# Proline-rich receptor-like kinase, putative (DUF1421) (At3g01560), Arabidopsis thaliana [AT3G01560]

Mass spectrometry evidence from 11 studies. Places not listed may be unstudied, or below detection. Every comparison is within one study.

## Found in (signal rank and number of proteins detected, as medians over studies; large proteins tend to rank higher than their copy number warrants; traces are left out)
  seedling — no. 2700 of 6000 (4 studies, 420 to 3500)
  whole plant — no. 3800 of 10000 (1 study)

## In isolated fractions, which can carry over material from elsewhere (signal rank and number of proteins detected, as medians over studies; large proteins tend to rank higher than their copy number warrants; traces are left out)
  cultured cells, clathrin-coated vesicles — no. 880 of 3400 (1 study)

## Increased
  Cvi-0 vs Col-0, imbibed seeds, polysomal fraction — seeds of Arabidopsis thaliana accession Cvi-0 vs seeds of Arabidopsis thaliana accession Col-0 — 3.5x (n=3)

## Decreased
  72 h white light vs 0 h (etiolated) — whole seedlings of Arabidopsis thaliana Col-0 grown 3 days in the dark — 1.7x (n=3)
  96 h white light vs 0 h (etiolated) — whole seedlings of Arabidopsis thaliana Col-0 grown 3 days in the dark — 2.5x (n=3)

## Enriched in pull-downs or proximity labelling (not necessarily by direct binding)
  K48-linked tetraubiquitin pull-down vs monoubiquitin — pull-downs from leaves of four-week-old Arabidopsis thaliana plants 24 h after inoculation with Pseudomonas syringae pv. maculicola ES4326 — quantified only in K48 chains (n=3)
  M1-linked tetraubiquitin pull-down vs monoubiquitin — pull-downs from leaves of four-week-old Arabidopsis thaliana plants 24 h after inoculation with Pseudomonas syringae pv. maculicola ES4326 — quantified only in M1 chains (n=3)
  CASP1-TurboID vs plasma membrane TurboID (SYP122) — streptavidin pull-downs from roots of Arabidopsis thaliana seedlings fed biotin — quantified only in CASP1-TurboID (n=3)
  BIN2-YFP-TurboID vs YFP-YFP-TurboID proximity labeling — transgenic Arabidopsis thaliana seedlings expressing TurboID fusions, grown 16 days on 14N or 15N medium — 11x (n=2)

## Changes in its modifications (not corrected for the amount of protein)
  K192 ubiquitination (K-ε-GG) (AT3G01560): dexamethasone (10 µM, 6 h, VND7 induction) vs mock, in VND7-VP16-GR line — 10-day-old Arabidopsis thaliana seedlings — 2.7x lower (n=4)